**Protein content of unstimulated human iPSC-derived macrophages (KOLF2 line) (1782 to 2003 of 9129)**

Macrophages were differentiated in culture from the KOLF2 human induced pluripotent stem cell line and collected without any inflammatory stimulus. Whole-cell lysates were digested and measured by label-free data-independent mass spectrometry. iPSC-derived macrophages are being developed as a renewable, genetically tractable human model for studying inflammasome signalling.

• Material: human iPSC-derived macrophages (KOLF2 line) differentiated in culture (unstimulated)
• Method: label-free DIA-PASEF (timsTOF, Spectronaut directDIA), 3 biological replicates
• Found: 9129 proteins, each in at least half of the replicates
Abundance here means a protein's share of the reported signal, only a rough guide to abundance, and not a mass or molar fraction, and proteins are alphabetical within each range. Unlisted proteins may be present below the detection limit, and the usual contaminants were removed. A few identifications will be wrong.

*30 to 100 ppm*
• AARS2
• ABCD4
• ABHD10
• ACADSB
• AFF4
• AMDHD2
• AP1G2
• AP2S1
• ARF4
• ARL1
• ATP2B4
• ATP6AP2
• BCAT1
• BCKDHB
• BMP2K
• CALD1
• CANT1
• CARS1
• CBR4
• CDK11B
• CDK5
• CHD3
• CHRAC1
• CIRBP
• CLPTM1
• CNRIP1
• COA6
• COL6A2
• COX6A1
• CRTAP
• CSNK2A1
• DCTN5
• DCXR
• DDRGK1
• DDX19A
• DENND4C
• DERL1
• DHRS7B
• DYNC1LI2
• EBP
• EIF2B2
• EIF2S2
• EIF3J
• EIF3L
• EIF4B
• ELOC
• EMC3
• EML4
• ENOPH1
• ESYT2
• ETFDH
• EXOC6B
• FAM136A
• FAM20C
• FEN1
• FKBP5
• FKBP8
• FLOT1
• FMNL2
• FOXRED1
• FTSJ3
• GALC
• GDAP2
• GDI1
• GGCX
• GIT2
• GNG10
• GNG2
• GNG7
• GPD1L
• GSTZ1
• HACD3
• HAUS7
• HDHD2
• HDHD5
• HERC1
• HYCC1
• ICOSLG
• IFT27
• IPO5
• ISG15
• KDM1A
• KIAA0930
• KIAA2013
• L3HYPDH
• LBR
• LCP2
• LGALS9
• LGALS9C
• LIMA1
• LPP
• LSM1
• MAT2A
• MAT2B
• MCAT
• MGAT1
• MICOS10
• MMUT
• MPDU1
• MRPL16
• MRPL4
• MRPL47
• MSR1
• MT-ND2
• MTNAP1
• MTSS1
• MYO18A
• MYO1G
• NAP1L1
• NASP
• NCBP1
• NCF1
• NDUFS6
• NFATC2
• NMNAT1
• NPL
• NPTN
• NT5DC1
• NUBP1
• NUCB2
• NUDT9
• NUP155
• NUP50
• OSBPL10
• OSBPL11
• OSGEP
• OTULINL
• P3H1
• PABPN1
• PALD1
• PARP9
• PBXIP1
• PCBP3
• PDLIM2
• PDS5A
• PECAM1
• PFAS
• PGP
• PHF1
• PHRF1
• PIP5K1A
• PITPNA
• PLAA
• PLEKHB2
• PLS1
• PLXNB2
• PNPLA6
• POLR1A
• POLR2A
• PPA2
• PPM1A
• PPM1F
• PRRC1
• PSMD6
• PTCD3
• PTGES2
• PTGS1
• PTRHD1
• PUS10
• RAB1A
• RAB39A
• RAB8A
• RANBP1
• REEP5
• RHOT2
• RPL22
• RPL36
• RPL7L1
• RPS17
• RPS27L
• RRAS
• S100A6
• SEC23IP
• SF3A3
• SGTA
• SH3PXD2B
• SIPA1
• SLC25A11
• SLC9A9
• SLFN11
• SNAPIN
• SPARC
• SPG11
• SPTAN1
• SRPRA
• SRRT
• STRIP1
• SYNE1
• TAX1BP3
• TBC1D9B
• TCOF1
• TDRKH
• THEMIS2
• THOC1
• THOC6
• TIMM8B
• TMEM167A
• TMEM97
• TNKS
• TPMT
• TPT1
• TRABD
• TRAPPC6A
• TRAPPC8
• TRAPPC9
• TRIM25
• TXNRD2
• UBA7
• UBR4
• UBXN4
• UIMC1
• UPF1
• USP25
• USP4
• VPS25
• VSIG4
• VTI1B
• WAS
• WASHC5
• WDR11
• XPOT
• YARS2